## NCU01443 serine--tRNA ligase in Neurospora crassa [Q7RWF9]

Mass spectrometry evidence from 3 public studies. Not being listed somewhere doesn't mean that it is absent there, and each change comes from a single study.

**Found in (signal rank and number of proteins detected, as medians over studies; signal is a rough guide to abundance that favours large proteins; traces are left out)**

- mycelium  no. 160 of 3600 (1 study)
- cultured cells  no. 220 of 3200 (2 studies, 130 to 320)
- conidia  no. 250 of 3600 (1 study)